Title: CELE_F40G9.17 – 26S proteasome non-ATPase regulatory subunit 10, Caenorhabditis elegans

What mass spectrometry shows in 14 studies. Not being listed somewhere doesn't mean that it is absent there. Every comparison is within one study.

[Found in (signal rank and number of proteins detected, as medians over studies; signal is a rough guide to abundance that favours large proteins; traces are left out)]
  young adult; #1600 of 5200 (2 studies, 1500 to 1700)
  whole body; #2200 of 5100 (4 studies, 1700 to 2600)
  whole organism; #2500 of 4800 (4 studies, 1500 to 2800)
  whole animal; #3300 of 5000 (3 studies, 1300 to 3400)

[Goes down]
  daf-2(e1370) vs wild type, both at day 15 of adulthood, in whole adult C. elegans worms: 2.9× (n=4)

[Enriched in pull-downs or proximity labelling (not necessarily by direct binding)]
  Hsp16.2 pull-down vs pre-immune serum control, at 20 °C, in antiserum co-immunoprecipitations from lysate of mixed-stage Caenorhabditis elegans worms: 2.3× (n=3)
  Hsp16.2 pull-down vs pre-immune serum control, at 37 °C, in antiserum co-immunoprecipitations from lysate of mixed-stage Caenorhabditis elegans worms: quantified only in Hsp16.2 37 °C (n=3)